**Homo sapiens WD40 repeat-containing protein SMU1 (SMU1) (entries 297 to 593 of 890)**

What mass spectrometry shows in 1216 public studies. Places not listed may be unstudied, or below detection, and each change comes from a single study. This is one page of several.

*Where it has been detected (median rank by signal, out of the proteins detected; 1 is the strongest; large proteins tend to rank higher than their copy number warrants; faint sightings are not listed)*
T2 cells | rank 1200 of 4700 (1 study)
Calu-3 cells | rank 1500 of 7400 (2 studies, 600 to 2300)
iPSC-derived microglia | rank 1400 of 6700 (2 studies, 1300 to 1500)
SET-2 cells | rank 1300 of 5900 (1 study)
SK-MEL-28 cells | rank 1400 of 7000 (2 studies, 1200 to 1600)
LNCaP cells | rank 1200 of 5000 (8 studies, middle half 860 to 1500)
epidermis | rank 850 of 2400 (2 studies, 660 to 1000)
MCF7-TR cells | rank 970 of 3100 (1 study)
dentate gyrus | rank 1200 of 4900 (1 study)
WM239A cells | rank 1500 of 7200 (1 study)
hematopoietic stem cells | rank 1000 of 3500 (1 study)
THP-1 cells | rank 1200 of 4800 (17 studies, middle half 1100 to 1400)
H1792 cells | rank 930 of 2900 (1 study)
naive B cells | rank 1000 of 3300 (2 studies, 900 to 1100)
SiHa cells (Homo sapiens with Human papillomavirus type 16) | rank 1100 of 3900 (1 study)
H460 cells | rank 1200 of 4800 (2 studies, 1100 to 1300)
A549 cells | rank 1400 of 6200 (29 studies, middle half 1100 to 1600)
astrocytes | rank 1100 of 4000 (3 studies, 1000 to 2600)
bone marrow leukemic blasts | rank 820 of 2200 (1 study)
SK-MEL-147 cells | rank 1600 of 8000 (1 study)
SW1990 cells | rank 1500 of 7000 (1 study)
A549-hACE2 cells | rank 1400 of 6700 (1 study)
HEL92.1.7 cells | rank 1300 of 5800 (1 study)
AsPC-1 cells | rank 1100 of 4000 (3 studies, 1000 to 1300)
synovial membrane | rank 1500 of 7000 (1 study)
CD8+ T cells | rank 910 of 2600 (3 studies, 900 to 930)
H441 cells | rank 1500 of 7600 (3 studies, 790 to 2300)
lung endothelial cells | rank 1600 of 8500 (1 study)
iPSC-derived retinal pigment epithelium | rank 1500 of 7600 (1 study)
A549-hACE2 cells (Homo sapiens with Severe acute respiratory syndrome coronavirus 2) | rank 1500 of 6700 (1 study)
MRC-5 cells (Homo sapiens with Simian adenovirus Y25 with Severe acute respiratory syndrome coronavirus 2) | rank 1400 of 5900 (1 study)
SK-N-BE(2)-C cells | rank 1200 of 4700 (1 study)
PC-3 and PC-3M cells | rank 920 of 2600 (1 study)
stem cell-derived cerebral organoids | rank 1300 of 5600 (1 study)
kidney endothelial cells | rank 1700 of 8500 (1 study)
KM12C cells | rank 1500 of 6800 (1 study)
Huh7 xenograft tumor (Homo sapiens with Mus musculus) | rank 1200 of 4400 (1 study)
PL-21 cells | rank 1400 of 5700 (1 study)
pancreatic duct-like organoids | rank 1300 of 5200 (2 studies)
pericytes | rank 1500 of 6500 (1 study)
MCF7 cells | rank 1200 of 4600 (30 studies, middle half 910 to 1600)
pelvis | rank 1300 of 5400 (1 study)
HSC-6 cells | rank 1000 of 3200 (1 study)
NCM460 cells | rank 670 of 1300 (1 study)
triple-negative breast cancer cells | rank 870 of 2300 (1 study)
U937 cells | rank 1300 of 5400 (6 studies, 820 to 2700)
metastatic pancreatic ductal adenocarcinoma tumor | rank 1500 of 7000 (1 study)
pluripotent stem cells | rank 1400 of 5600 (1 study)
GAMG cells | rank 1500 of 7000 (2 studies, 1500 to 1600)
frontal lobe | rank 1000 of 3000 (1 study)
Hep3B2.1-7 cells | rank 1500 of 6600 (1 study)
intermediate monocytes | rank 1200 of 4100 (1 study)
pluripotent stem cell-derived neurons | rank 1200 of 4100 (1 study)
IMR-32 cells | rank 1000 of 3200 (1 study)
LPS141 cells | rank 1500 of 6600 (1 study)
SW480 and SW620 cells | rank 1100 of 3700 (1 study)
liver endothelial cells | rank 1700 of 8400 (1 study)
GP2d cells | rank 1500 of 6200 (1 study)
breast cell lines | rank 900 of 2300 (1 study)
HepG2 cells | rank 1400 of 6000 (20 studies, middle half 1200 to 1600)
A549 cells (Homo sapiens with Influenza B virus) | rank 1400 of 5300 (1 study)
H1688 cells | rank 870 of 2200 (1 study)
umbilical vein endothelial cells | rank 1400 of 5400 (5 studies, 1100 to 2400)
iPSC-derived myoblasts | rank 1400 of 5700 (1 study)
NCI-H1650 cells | rank 1100 of 3300 (1 study)
C3A cells | rank 1100 of 3400 (1 study)
ECRF24 cells | rank 1100 of 3300 (1 study)
kidney tubulointerstitium | rank 1500 of 6800 (1 study)
QBI-293 cells | rank 1600 of 7000 (1 study)
CD3+ T cells | rank 1000 of 3100 (1 study)
iPSC-derived cortical neurons | rank 1400 of 5500 (2 studies, 950 to 1900)
A2780 cells | rank 1600 of 7300 (3 studies, 1100 to 2000)
intestine | rank 970 of 2600 (1 study)
SKM-1 cells | rank 1500 of 6000 (1 study)
iPSC-derived cardiomyocytes | rank 1300 of 4600 (8 studies, middle half 1000 to 1800)
BE(2)-C cells | rank 1400 of 5400 (2 studies, 880 to 1900)
organotypic epidermis | rank 1600 of 6700 (1 study)
PNT1A cells | rank 1400 of 5300 (1 study)
induced neurons | rank 1500 of 5900 (5 studies, 1100 to 2000)
Expi293F cells | rank 1100 of 3400 (1 study)
testis | rank 1500 of 5700 (1 study)
RC-K8 cells | rank 1700 of 7800 (1 study)
MM.1S cells | rank 1500 of 5600 (8 studies, middle half 1100 to 1600)
B cells | rank 1000 of 2900 (3 studies, 770 to 1200)
MFM223 and MDA-MB-231 cells | rank 1600 of 6900 (1 study)
THP-1 cells (Homo sapiens with Semliki Forest virus) | rank 1400 of 4900 (1 study)
HPAF-II cells | rank 1200 of 3800 (2 studies, 960 to 1400)
urothelial tumor cells | rank 1200 of 3700 (1 study)
colon cancer cells | rank 1500 of 6100 (1 study)
SaOS-2 cells | rank 1400 of 5400 (2 studies, 730 to 2100)
HBEC3-KT cells | rank 1300 of 4600 (1 study)
C1R cells | rank 930 of 2200 (1 study)
low-density neutrophils | rank 1100 of 3200 (1 study)
CuFi-5 cells | rank 1200 of 3700 (1 study)
regulatory T cells | rank 1100 of 3100 (1 study)
cortical organoids | rank 1400 of 4900 (4 studies, 660 to 1600)
T24 cells | rank 1300 of 4400 (4 studies, 1100 to 1300)
UPMD2 cells | rank 1100 of 3200 (1 study)
urothelial tumoroids | rank 1200 of 3800 (1 study)
HepAD38 cells | rank 1300 of 4400 (1 study)
valve interstitial cells | rank 1700 of 7600 (1 study)
LNCaP AI cells | rank 1600 of 6700 (1 study)
kidney organoids | rank 1200 of 3800 (2 studies, 1200 to 1300)
skeletal muscle organoids | rank 610 of 920 (1 study)
iPSC-derived dopaminergic neurons | rank 1900 of 8800 (1 study)
MDA-MB-231 cells | rank 1300 of 4300 (38 studies, middle half 1100 to 1500)
renal proximal tubular epithelial cells | rank 1700 of 7500 (1 study)
T-ALL cells | rank 1400 of 4800 (2 studies, 1400 to 1500)
451Lu cells | rank 1300 of 4000 (1 study)
kidney tubular epithelial cells | rank 2000 of 9200 (1 study)
JJN-3 cells | rank 1900 of 8400 (1 study)
A549 cells (Homo sapiens with Influenza A virus) | rank 1700 of 7100 (4 studies, 700 to 2000)
HaCaT cells (Homo sapiens with Human alphaherpesvirus 1) | rank 1600 of 5800 (1 study)
RPE1 cells | rank 1100 of 3000 (5 studies, 630 to 1700)
92-1 cells | rank 1100 of 2900 (1 study)
renal proximal tubular epithelial cells (Homo sapiens with BK polyomavirus) | rank 1800 of 7500 (1 study)
cancer cell lines | rank 1700 of 6900 (2 studies, 1700 to 1800)
articular chondrocytes | rank 1800 of 7200 (1 study)
BT-549 cells | rank 1600 of 5900 (4 studies, 740 to 1800)
blood outgrowth endothelial cells | rank 1900 of 8300 (1 study)
enteroids | rank 1700 of 6300 (1 study)
HEK293T cells (Homo sapiens with Severe acute respiratory syndrome coronavirus 2) | rank 1500 of 5200 (1 study)
Capan-2 cells | rank 1300 of 3700 (2 studies, 1100 to 1500)
VL-17A cells | rank 1600 of 6100 (1 study)
A-498 cells | rank 1500 of 5300 (2 studies, 1300 to 1700)
PC-3 cells | rank 1700 of 6400 (9 studies, middle half 1400 to 1800)
SK-BR-3 cells | rank 1400 of 4400 (2 studies, 830 to 2000)
choroid plexus organoids | rank 1700 of 6300 (1 study)
monocytes (Homo sapiens with Zika virus) | rank 1100 of 2800 (1 study)
jejunal enteroids | rank 1700 of 6700 (1 study)
HFFF-TERT fibroblasts (Homo sapiens with Human betaherpesvirus 5) | rank 1800 of 7000 (2 studies, 1700 to 1800)
OMM2.5 cells | rank 1200 of 3400 (1 study)
midbrain organoids | rank 1400 of 4400 (2 studies, 1300 to 1600)
MEL202 R625G-DEG cells | rank 1900 of 7900 (1 study)
induced hepatocytes | rank 1600 of 5900 (1 study)
NCI-H929 cells | rank 2000 of 8500 (1 study)
endothelial cells | rank 1400 of 4300 (1 study)
MCF10A cells | rank 1600 of 5600 (9 studies, middle half 1500 to 1700)
Caki-2 cells | rank 1200 of 3300 (1 study)
OCI-AML3 cells | rank 1400 of 4300 (3 studies, 1300 to 1700)
NCI-H2030 cells | rank 1600 of 5600 (2 studies, 1500 to 1700)
HFF-1 cells (Homo sapiens with Human betaherpesvirus 5) | rank 1500 of 5100 (1 study)
PL45 cells | rank 1100 of 2500 (1 study)
BT40 cells | rank 1500 of 4600 (1 study)
dermis | rank 1100 of 2500 (2 studies, 460 to 1700)
T cells | rank 1300 of 3700 (7 studies, 1000 to 2100)
retinal pigment epithelium | rank 1800 of 7100 (1 study)
bone marrow mesenchymal stem cells | rank 1600 of 5500 (2 studies, 1600 to 1700)
BT-20 cells | rank 1700 of 6000 (2 studies, 1200 to 2200)
conventional CD4+ T cells | rank 1200 of 3000 (1 study)
KM12L4a cells | rank 1600 of 5600 (1 study)
OE33 cells | rank 1600 of 5500 (1 study)
iPSC-derived midbrain progenitor cells | rank 1800 of 6700 (1 study)
esophagus | rank 1700 of 5900 (2 studies, 1600 to 1800)
iPSC-derived skeletal muscle cells | rank 750 of 1200 (1 study)
thyroid gland | rank 1400 of 4100 (2 studies)
SKOV3-IP1 cells | rank 1800 of 6300 (1 study)
A431/CCKBR cells | rank 1300 of 3500 (1 study)
SNU-423 cells | rank 1800 of 6600 (1 study)
HPDE cells | rank 1100 of 2500 (1 study)
breast | rank 1800 of 6600 (2 studies, 1100 to 2500)
cardiac organoids | rank 1600 of 5200 (2 studies, 1300 to 2000)
SU-DIPGXIII cells | rank 1100 of 2600 (1 study)
skin-derived mast cells | rank 1400 of 4100 (1 study)
pericytes (Homo sapiens with Human immunodeficiency virus 1 with Severe acute respiratory syndrome coronavirus 2) | rank 1800 of 6500 (1 study)
epidermal keratinocytes | rank 1300 of 3400 (2 studies, 1300 to 1400)
RPTEC/TERT1 cells | rank 1300 of 3300 (2 studies, 1000 to 1600)
iPSC-derived astrocytes | rank 1900 of 6800 (4 studies, 1200 to 2400)
OCI-AML2 cells | rank 1600 of 5200 (2 studies, 1300 to 2000)
ACHN cells | rank 1300 of 3400 (1 study)
OVCAR-8 cells | rank 1800 of 6300 (2 studies, 1300 to 2300)
Huh7 cells (Homo sapiens with SARS coronavirus) | rank 1800 of 6500 (1 study)
urothelial cells (Homo sapiens with BK polyomavirus) | rank 2000 of 7500 (1 study)
urothelial cells | rank 2000 of 7500 (1 study)
endothelial colony forming cells | rank 2100 of 8300 (1 study)
pericytes (Homo sapiens with Severe acute respiratory syndrome coronavirus 2) | rank 1800 of 6500 (1 study)
OKF6/TERT1 cells | rank 1500 of 4100 (1 study)
aortic endothelial cells | rank 1800 of 6100 (2 studies, 1500 to 2100)
THP-1 macrophages | rank 1600 of 4800 (8 studies, middle half 1400 to 1800)
Caki-1 cells | rank 1300 of 3400 (1 study)
patient-derived tumoroids | rank 1900 of 6600 (1 study)
NCI-H838 cells | rank 1300 of 3100 (1 study)
EBC-1 cells | rank 1900 of 7100 (1 study)
T47D cells | rank 1500 of 4200 (8 studies, middle half 1000 to 1900)
liver metastasis | rank 1900 of 7000 (1 study)
AGS cells | rank 1700 of 5300 (3 studies, 1600 to 2000)
AC16 cells (Homo sapiens with Severe acute respiratory syndrome coronavirus 2) | rank 1500 of 4400 (1 study)
low-grade serous ovarian carcinoma cell lines | rank 1700 of 5500 (1 study)
HaCaT cells | rank 1500 of 3900 (7 studies, 830 to 1900)
SUIT-2 cells | rank 1200 of 2500 (1 study)
kidney | rank 1500 of 3900 (5 studies, 1300 to 3800)
HFFF2 cells (Homo sapiens with Human betaherpesvirus 5) | rank 1900 of 6800 (1 study)
A549 cells (Homo sapiens with Severe acute respiratory syndrome coronavirus 2) | rank 1500 of 4100 (4 studies, 950 to 1700)
adipose-derived stem cells | rank 1300 of 3100 (1 study)
nasal epithelium ALI culture | rank 1500 of 4300 (1 study)
lymphoblastoid cells | rank 1400 of 3600 (2 studies, 1100 to 1700)
SNU-387 cells | rank 1900 of 6300 (2 studies, 1500 to 2200)
brain microvascular endothelial cells | rank 1600 of 4900 (5 studies, 1200 to 2600)
skin fibroblasts | rank 1600 of 4400 (7 studies, 1000 to 2500)
MDA-MB-415 cells | rank 1500 of 4000 (1 study)
internal thoracic artery endothelial cells | rank 1300 of 3000 (1 study)
hepatic stellate cells | rank 1900 of 6400 (1 study)
pancreas | rank 1600 of 4500 (5 studies, 990 to 2000)
iPSC-derived astrocytes (Homo sapiens with JC polyomavirus) | rank 2100 of 7600 (1 study)
bile duct | rank 1600 of 4600 (1 study)
HGEK-16 gingival keratinocytes | rank 1300 of 3100 (1 study)
keratinocytes | rank 1500 of 4100 (6 studies, 620 to 2000)
HFFF-TERT fibroblasts (Homo sapiens with Vaccinia virus) | rank 2000 of 6900 (2 studies, 910 to 3100)
coronary artery endothelial cells | rank 1500 of 3900 (4 studies, 1400 to 1700)
H1975 cells | rank 1300 of 3000 (1 study)
HGEK-16 gingival keratinocytes (Homo sapiens with Aggregatibacter aphrophilus with Aggregatibacter actinomycetemcomitans) | rank 1400 of 3300 (1 study)
subcutaneous adipose tissue | rank 1500 of 3900 (1 study)
fibroblasts | rank 1900 of 5700 (6 studies, 920 to 2600)
pancreatic stellate cells | rank 1600 of 4200 (1 study)
pancreatic tumor | rank 2200 of 8200 (2 studies, 2000 to 2500)
neuroblastoma cells | rank 1500 of 3800 (1 study)
ReN-derived astrocytes | rank 1200 of 2300 (1 study)
UMRC-2 cells | rank 1200 of 2400 (1 study)
SK-OV-3 cells | rank 1600 of 4400 (4 studies, 1500 to 2500)
placenta barrier model | rank 2100 of 7000 (1 study)
THP-1 cells (Homo sapiens with Mycobacterium marinum) | rank 1400 of 3100 (1 study)
HFFF-TERT fibroblasts | rank 2100 of 6900 (2 studies, 900 to 3200)
LM2 cells | rank 2100 of 7400 (1 study)
HGEK-16 gingival keratinocytes (Homo sapiens with Aggregatibacter actinomycetemcomitans) | rank 1400 of 3300 (1 study)
RT-112 cells | rank 1300 of 2600 (2 studies, 860 to 1700)
JHOC-5 cells | rank 2100 of 6900 (2 studies, 2000 to 2200)
H1944 cells | rank 1300 of 2700 (1 study)
cholangiocytes | rank 2200 of 7500 (1 study)
Caco-2 cells | rank 1800 of 5200 (5 studies, 640 to 3100)
microglia | rank 2100 of 7200 (1 study)
peripheral blood mononuclear cells | rank 1900 of 5900 (5 studies, 610 to 4000)
vertebra | rank 1900 of 5700 (1 study)
dermal fibroblasts | rank 1900 of 5800 (7 studies, 1500 to 3100)
HGEK-16 gingival keratinocytes (Homo sapiens with Aggregatibacter aphrophilus) | rank 1500 of 3300 (1 study)
olfactory neuroepithelial cells | rank 1400 of 2900 (1 study)
LX-2 cells | rank 2200 of 7300 (2 studies, 1900 to 2400)
UPMM3 cells | rank 1400 of 3200 (1 study)
nasal epithelium ALI culture (Homo sapiens with Severe acute respiratory syndrome coronavirus 2) | rank 1700 of 4300 (1 study)
osteoblasts | rank 2100 of 7100 (1 study)
BxPC-3 cells | rank 1500 of 3300 (3 studies, 1200 to 1500)
honeycomb cyst airway | rank 1500 of 3500 (1 study)
skin organoid epidermis | rank 2200 of 7100 (1 study)
neuroepithelial stem cells | rank 1500 of 3200 (1 study)
ovarian carcinoma | rank 1700 of 4400 (1 study)
IGROV1 cells | rank 1900 of 5200 (1 study)
MRC-5 cells | rank 1800 of 4700 (2 studies, 1500 to 2000)
prefrontal cortex | rank 2400 of 8500 (1 study)
Huh7 cells (Homo sapiens with MERS coronavirus) | rank 2100 of 6900 (1 study)
786-O cells | rank 1200 of 2200 (1 study)
breast tumor | rank 1700 of 4400 (6 studies, 1300 to 2100)
Hs 766T cells | rank 1400 of 2700 (1 study)
HMEC-1 cells | rank 1500 of 3300 (1 study)
colorectal tumor | rank 1900 of 5100 (4 studies, 940 to 2100)
ES-2 cells | rank 1800 of 4800 (1 study)
aortic smooth muscle cells | rank 1900 of 5300 (1 study)
Huh-7 Lunet cells | rank 1400 of 2700 (1 study)
colon goblet cells | rank 2200 of 6800 (1 study)
small airway | rank 1400 of 2600 (1 study)
A1847 cells | rank 1800 of 4400 (1 study)
trophoblast stem cells | rank 1900 of 5200 (2 studies, 1600 to 2300)
fibroblasts (Homo sapiens with Murine respirovirus) | rank 2300 of 7300 (1 study)
thoracic aorta | rank 2200 of 6800 (1 study)
foreskin fibroblasts | rank 1900 of 5100 (2 studies, 1700 to 2100)
amniotic fluid cells | rank 1400 of 2700 (1 study)
trophectoderm stem cells | rank 1500 of 3000 (1 study)
ChiPS4 cells | rank 1700 of 3900 (1 study)
head and neck squamous cell carcinoma tumor | rank 2600 of 9200 (1 study)
BT12 cells | rank 1300 of 2400 (1 study)
monocyte-derived macrophages | rank 2000 of 5700 (7 studies, 1300 to 3100)
cancer-associated fibroblasts | rank 2200 of 6700 (2 studies, 1900 to 2600)
DU145 cells | rank 2100 of 6200 (2 studies, 1900 to 2400)
CD8+ T cell clones | rank 1500 of 2800 (1 study)
143B cells | rank 1800 of 4500 (1 study)
mesenchymal stem cells | rank 1900 of 4800 (4 studies, 1400 to 2200)
monocytes | rank 1500 of 2800 (3 studies, 1100 to 2100)
skin | rank 1700 of 3700 (7 studies, 170 to 2000)
KGN cells | rank 1800 of 4100 (3 studies, 1300 to 2600)
colon mucosa | rank 1900 of 4600 (2 studies)
meibomian gland carcinoma cells | rank 1700 of 3800 (1 study)
jejunal enterocytes | rank 2200 of 6200 (1 study)
melanoma | rank 2400 of 7300 (3 studies, 2100 to 2500)
lung tumor | rank 1900 of 4700 (5 studies, 1600 to 2600)
blood neutrophils | rank 1800 of 4000 (6 studies, 1400 to 2100)
LN-18 cells | rank 1300 of 2300 (1 study)
bone marrow stromal stem cells | rank 1700 of 3700 (1 study)
WM-266-4 cells | rank 1400 of 2500 (1 study)
pancreatic islets | rank 2200 of 5800 (2 studies, 2000 to 2300)
pleura | rank 2100 of 5500 (1 study)
pancreatic tumor epithelium | rank 1600 of 3200 (1 study)
jejunal mucosa | rank 2300 of 6400 (1 study)
SCC-25 cells | rank 1600 of 3300 (1 study)
myoblasts (Homo sapiens with Zika virus) | rank 1600 of 3300 (1 study)
myotubes | rank 1700 of 3500 (2 studies, 1500 to 1900)
differentiated neural progenitor cells | rank 2200 of 5900 (1 study)
MUTZ-3 cells | rank 1900 of 4200 (1 study)
naive pluripotent stem cells | rank 1900 of 4300 (1 study)
H226 cells | rank 1600 of 3100 (1 study)